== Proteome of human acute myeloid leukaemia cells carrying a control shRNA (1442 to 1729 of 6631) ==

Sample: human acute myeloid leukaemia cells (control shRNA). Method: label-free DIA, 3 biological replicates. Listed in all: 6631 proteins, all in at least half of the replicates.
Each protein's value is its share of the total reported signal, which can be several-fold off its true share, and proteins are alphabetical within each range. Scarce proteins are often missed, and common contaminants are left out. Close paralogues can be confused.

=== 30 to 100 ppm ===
gene	description
AASDHPPT	L-aminoadipate-semialdehyde dehydrogenase-phosphopantetheinyl transferase
ABHD10	Palmitoyl-protein thioesterase ABHD10, mitochondrial
ACADSB	Short/branched chain specific acyl-CoA dehydrogenase, mitochondrial
AHCYL1/AHCYL2	S-adenosylhomocysteine hydrolase-like protein 1
AIDA	Axin interactor, dorsalization-associated protein
AK4	Adenylate kinase 4, mitochondrial
ANKFY1	Rabankyrin-5
ANKH	Mineralization regulator ANKH
ANKRD17	Ankyrin repeat domain-containing protein 17
ARFIP1	Arfaptin-1
ARL2	ADP-ribosylation factor-like protein 2
ATG3	Ubiquitin-like-conjugating enzyme ATG3
ATG7	Ubiquitin-like modifier-activating enzyme ATG7
ATP6V1C1	V-type proton ATPase subunit C 1
ATXN10	Ataxin-10
BAG2	BAG family molecular chaperone regulator 2
BAX	Apoptosis regulator BAX
BCKDHA	2-oxoisovalerate dehydrogenase subunit alpha, mitochondrial
BRIX1	Ribosome biogenesis protein BRX1 homolog
BST2	Bone marrow stromal antigen 2
BYSL	Bystin
CAMK2D	Calcium/calmodulin-dependent protein kinase type II subunit delta
CARHSP1	Calcium-regulated heat-stable protein 1
CCDC25	Coiled-coil domain-containing protein 25
CCDC6	Coiled-coil domain-containing protein 6
CCDC9	Coiled-coil domain-containing protein 9
CD47	Leukocyte surface antigen CD47
CD70	CD70 antigen
CDK11B/CDK11A	Cyclin-dependent kinase 11B
CDV3	Protein CDV3 homolog
CEPT1	Choline/ethanolaminephosphotransferase 1
CERS2	Ceramide synthase 2
CHEK2	Serine/threonine-protein kinase Chk2
CHID1	Chitinase domain-containing protein 1
CHMP2A	Charged multivesicular body protein 2a
CLINT1	Clathrin interactor 1
CLUH	Clustered mitochondria protein homolog
CMPK2	UMP-CMP kinase 2, mitochondrial
CNOT8	CCR4-NOT transcription complex subunit 8
CNP	2',3'-cyclic-nucleotide 3'-phosphodiesterase
CNPY3	Protein canopy homolog 3
COL3A1	Collagen alpha-1(III) chain
COPE	Coatomer subunit epsilon
CPSF2	Cleavage and polyadenylation specificity factor subunit 2
CPSF3	Cleavage and polyadenylation specificity factor subunit 3
CPSF4	Cleavage and polyadenylation specificity factor subunit 4
CSNK2B	Casein kinase II subunit beta
CTBP1	C-terminal-binding protein 1
CTNNBL1	Beta-catenin-like protein 1
CWC27	Spliceosome-associated protein CWC27 homolog
CYBA	Cytochrome b-245 light chain
CYP51A1	Lanosterol 14-alpha demethylase
DBR1	Lariat debranching enzyme
DCK	Deoxycytidine kinase
DDX27	Probable ATP-dependent RNA helicase DDX27
DHX30	ATP-dependent RNA helicase DHX30
DNAAF10	Dynein axonemal assembly factor 10
DNAJA3	DnaJ homolog subfamily A member 3, mitochondrial
DNAJC17	DnaJ homolog subfamily C member 17
DNAJC2	DnaJ homolog subfamily C member 2
DNM3	Dynamin-3
DPP9	Dipeptidyl peptidase 9
DPYD	Dihydropyrimidine dehydrogenase [NADP(+)]
DYNC2H1	Cytoplasmic dynein 2 heavy chain 1
EEF1E1	Eukaryotic translation elongation factor 1 epsilon-1
EIF2B3	Translation initiation factor eIF2B subunit gamma
ELAC2	Zinc phosphodiesterase ELAC protein 2
EMC4	ER membrane protein complex subunit 4
ESYT2	Extended synaptotagmin-2
EXOSC5	Exosome complex component RRP46
EXOSC8	Exosome complex component RRP43
EXOSC9	Exosome complex component RRP45
FAHD2A	Oxaloacetate tautomerase FAHD2A, mitochondrial
FAM120A	Constitutive coactivator of PPAR-gamma-like protein 1
FCER1G	High affinity immunoglobulin epsilon receptor subunit gamma
FKBP5	Peptidyl-prolyl cis-trans isomerase FKBP5
FLNB	Filamin-B
FUBP1	Far upstream element-binding protein 1
FXR1	RNA-binding protein FXR1
GALT	Galactose-1-phosphate uridylyltransferase
GAPVD1	GTPase-activating protein and VPS9 domain-containing protein 1
GATD3	Glutamine amidotransferase-like class 1 domain-containing protein 3, mitochondrial
GBA1	Lysosomal acid glucosylceramidase
GCDH	Glutaryl-CoA dehydrogenase, mitochondrial
GEMIN5	Gem-associated protein 5
GMPR2	GMP reductase 2
GNG10	Guanine nucleotide-binding protein G(I)/G(S)/G(O) subunit gamma-10
GPD2	Glycerol-3-phosphate dehydrogenase, mitochondrial
GPKOW	G-patch domain and KOW motifs-containing protein
GPX4	Phospholipid hydroperoxide glutathione peroxidase GPX4
GSS	Glutathione synthetase
GTF2F1	General transcription factor IIF subunit 1
GTSF1	Gametocyte-specific factor 1
GYG1	Glycogenin-1
H1-10	Histone H1.10
HCFC1	Host cell factor 1
HDGF	Hepatoma-derived growth factor
HGS	Hepatocyte growth factor-regulated tyrosine kinase substrate
HMOX2	Heme oxygenase 2
HOOK3	Protein Hook homolog 3
HSD17B12	Very-long-chain 3-oxoacyl-CoA reductase
HSP90AA4P	Putative heat shock protein HSP 90-alpha A4
HSPA13	Heat shock 70 kDa protein 13
HSPA4L	Heat shock 70 kDa protein 4L
HSPBP1	Hsp70-binding protein 1
HUWE1	E3 ubiquitin-protein ligase HUWE1
IK	Protein Red
IMPACT	Protein IMPACT
IPO9	Importin-9
IRF2BP2	Interferon regulatory factor 2-binding protein 2
ITGA5	Integrin alpha-5
JAGN1	Protein jagunal homolog 1
KAT7	Histone acetyltransferase KAT7
KPNA5/KPNA6/KPNA1	Importin subunit alpha-6
KTN1	Kinectin
LAMTOR2	Ragulator complex protein LAMTOR2
LARP1B/LARP1	La-related protein 1B
LIG1	DNA ligase 1
LRPAP1	Alpha-2-macroglobulin receptor-associated protein
LSM14A	Protein LSM14 homolog A
LSS	Lanosterol synthase
LUC7L3	Luc7-like protein 3
LYRM2	LYR motif-containing protein 2
LYZ	Lysozyme C
MACROD1	ADP-ribose glycohydrolase MACROD1
MANF	Mesencephalic astrocyte-derived neurotrophic factor
MAP4	Microtubule-associated protein 4
MAPKAPK3	MAP kinase-activated protein kinase 3
ME1	NADP-dependent malic enzyme
MECR	Enoyl-[acyl-carrier-protein] reductase, mitochondrial
METTL3	N(6)-adenosine-methyltransferase catalytic subunit METTL3
MFAP1	Microfibrillar-associated protein 1
MLEC	Malectin
MPDU1	Mannose-P-dolichol utilization defect 1 protein
MRPL13	Large ribosomal subunit protein uL13m
MRPL15	Large ribosomal subunit protein uL15m
MRPL18	Large ribosomal subunit protein uL18m
MRPL19	Large ribosomal subunit protein bL19m
MRPL34	Large ribosomal subunit protein bL34m
MRPL37	Large ribosomal subunit protein mL37
MRPL38	Large ribosomal subunit protein mL38
MRPL39	Large ribosomal subunit protein mL39
MRPL53	Large ribosomal subunit protein mL53
MRPS16	Small ribosomal subunit protein bS16m
MSTO1	Protein misato homolog 1
MYBPH	Myosin-binding protein H
MYO1F	Unconventional myosin-If
NAA25	N-alpha-acetyltransferase 25, NatB auxiliary subunit
NAV3	Neuron navigator 3
NCSTN	Nicastrin
NDUFA5	NADH dehydrogenase [ubiquinone] 1 alpha subcomplex subunit 5
NDUFAF3	NADH dehydrogenase [ubiquinone] 1 alpha subcomplex assembly factor 3
NDUFB4	NADH dehydrogenase [ubiquinone] 1 beta subcomplex subunit 4
NDUFS3	NADH dehydrogenase [ubiquinone] iron-sulfur protein 3, mitochondrial
NECAP2	Adaptin ear-binding coat-associated protein 2
NEK9	Serine/threonine-protein kinase Nek9
NELFE	Negative elongation factor E
NF2	Merlin
NHERF1	Na(+)/H(+) exchange regulatory cofactor NHE-RF1
NLE1	Notchless protein homolog 1
NMI	N-myc-interactor
NOC2L	Nucleolar complex protein 2 homolog
NOMO1	BOS complex subunit NOMO1
NOP53	Ribosome biogenesis protein NOP53
NPLOC4	Nuclear protein localization protein 4 homolog
NSDHL	Sterol-4-alpha-carboxylate 3-dehydrogenase, decarboxylating
NT5DC3	5'-nucleotidase domain-containing protein 3
NUCB1	Nucleobindin-1
NUDCD2	NudC domain-containing protein 2
OGDH	2-oxoglutarate dehydrogenase complex component E1
OPA1	Dynamin-like GTPase OPA1, mitochondrial
OPTN	Optineurin
OSBP	Oxysterol-binding protein 1
OXSR1	Serine/threonine-protein kinase OSR1
PDHX	Pyruvate dehydrogenase protein X component, mitochondrial
PDLIM7	PDZ and LIM domain protein 7
PDS5A	Sister chromatid cohesion protein PDS5 homolog A
PFKFB4	6-phosphofructo-2-kinase/fructose-2,6-bisphosphatase 4
PGAM5	Serine/threonine-protein phosphatase PGAM5, mitochondrial
PHF6	PHD finger protein 6
PICALM	Phosphatidylinositol-binding clathrin assembly protein
PIGS	GPI-anchor transamidase component PIGS
PIN4	Peptidyl-prolyl cis-trans isomerase NIMA-interacting 4
PITRM1	Presequence protease, mitochondrial
PKN1	Serine/threonine-protein kinase N1
PMM2	Phosphomannomutase 2
PNO1	RNA-binding protein PNO1
POGLUT3	Protein O-glucosyltransferase 3
POLB	DNA polymerase beta
POLDIP2	Polymerase delta-interacting protein 2
POLR1A	DNA-directed RNA polymerase I subunit RPA1
PPCS	Phosphopantothenate--cysteine ligase
PPP1R9B	Neurabin-2
PRPF31	U4/U6 small nuclear ribonucleoprotein Prp31
PRPF4	U4/U6 small nuclear ribonucleoprotein Prp4
PRRC1	Protein PRRC1
PSMB3	Proteasome subunit beta type-3
PTK2B	Protein-tyrosine kinase 2-beta
PTPN1	Tyrosine-protein phosphatase non-receptor type 1
PTRH2	Peptidyl-tRNA hydrolase 2, mitochondrial
PUS1	Pseudouridylate synthase 1 homolog
PYGB	Glycogen phosphorylase, brain form
RAB14	Ras-related protein Rab-14
RAB18	Ras-related protein Rab-18
RAB27A	Ras-related protein Rab-27A
RAB3D	Ras-related protein Rab-3D
RABIF	Guanine nucleotide exchange factor MSS4
RBBP7	Histone-binding protein RBBP7
RBM26	RNA-binding protein 26
RBM27	RNA-binding protein 27
RBM42	RNA-binding protein 42
RBMXL1	RNA binding motif protein, X-linked-like-1
RCC1L	RCC1-like G exchanging factor-like protein
RECQL4	ATP-dependent DNA helicase Q4
RNF114	E3 ubiquitin-protein ligase RNF114
RNF213	E3 ubiquitin-protein ligase RNF213
RO60	RNA-binding protein RO60
ROCK2	Rho-associated protein kinase 2
RPL22L1	Ribosomal protein eL22-like
RPS6KA1	Ribosomal protein S6 kinase alpha-1
RRBP1	Ribosome-binding protein 1
RRP1	Ribosomal RNA processing protein 1 homolog A
SCAMP2	Secretory carrier-associated membrane protein 2
SEC11A	Signal peptidase complex catalytic subunit SEC11A
SEC23IP	SEC23-interacting protein
SEC24D	Protein transport protein Sec24D
SETDB1	Histone-lysine N-methyltransferase SETDB1
SHTN1	Shootin-1
SLC25A24	Mitochondrial adenyl nucleotide antiporter SLC25A24
SLC43A3	Equilibrative nucleobase transporter 1
SMN1	Survival motor neuron protein
SMS	Spermine synthase
SNRNP27	U4/U6.U5 small nuclear ribonucleoprotein 27 kDa protein
SNUPN	Snurportin-1
SNX27	Sorting nexin-27
SPCS3	Signal peptidase complex subunit 3
SPN	Leukosialin
SPTAN1	Spectrin alpha chain, non-erythrocytic 1
SPTBN1	Spectrin beta chain, non-erythrocytic 1
SPTLC1	Serine palmitoyltransferase 1
SRC	Proto-oncogene tyrosine-protein kinase Src
SRP72	Signal recognition particle subunit SRP72
SRPRB	Signal recognition particle receptor subunit beta
SRSF4	Serine/arginine-rich splicing factor 4
SSRP1	FACT complex subunit SSRP1
STAU1	Double-stranded RNA-binding protein Staufen homolog 1
STK26	Serine/threonine-protein kinase 26
SUPT16H	FACT complex subunit SPT16
SUPT5H	Transcription elongation factor SPT5
TAF15	TATA-binding protein-associated factor 2N
TBRG4	FAST kinase domain-containing protein 4
TECR	Very-long-chain enoyl-CoA reductase
TGOLN2	Trans-Golgi network integral membrane protein 2
THOP1	Thimet oligopeptidase
THYN1	Thymocyte nuclear protein 1
TIMM44	Mitochondrial import inner membrane translocase subunit TIM44
TIMM50	Mitochondrial import inner membrane translocase subunit TIM50
TIPRL	TIP41-like protein
TK1	Thymidine kinase, cytosolic
TM9SF3	Transmembrane 9 superfamily member 3
TM9SF4	Transmembrane 9 superfamily member 4
TMA7	Translation machinery-associated protein 7
TMEM205	Transmembrane protein 205
TNFAIP8L2	Tumor necrosis factor alpha-induced protein 8-like protein 2
TP53RK	EKC/KEOPS complex subunit TP53RK
TRIM21	E3 ubiquitin-protein ligase TRIM21
TRIM25	E3 ubiquitin/ISG15 ligase TRIM25
TRIP10	Cdc42-interacting protein 4
TRIP13	Pachytene checkpoint protein 2 homolog
TRIP6	Thyroid receptor-interacting protein 6
TUBB6	Tubulin beta-6 chain
TUBG1	Tubulin gamma-1 chain
TWF1	Twinfilin-1
UBE2G1	Ubiquitin-conjugating enzyme E2 G1
UBL4A	Ubiquitin-like protein 4A
USP24	Ubiquitin carboxyl-terminal hydrolase 24
USP39	Ubiquitin carboxyl-terminal hydrolase 39
VANGL1	Vang-like protein 1
VIRMA	Protein virilizer homolog
VPS29	Vacuolar protein sorting-associated protein 29
WASHC5	WASH complex subunit 5
WDR12	Ribosome biogenesis protein WDR12
XPOT	Exportin-T
YARS2	Tyrosine--tRNA ligase, mitochondrial
YTHDC1	YTH domain-containing protein 1
YTHDF3	YTH domain-containing family protein 3
ZFAND1	AN1-type zinc finger protein 1
ZNF622	Cytoplasmic 60S subunit biogenesis factor ZNF622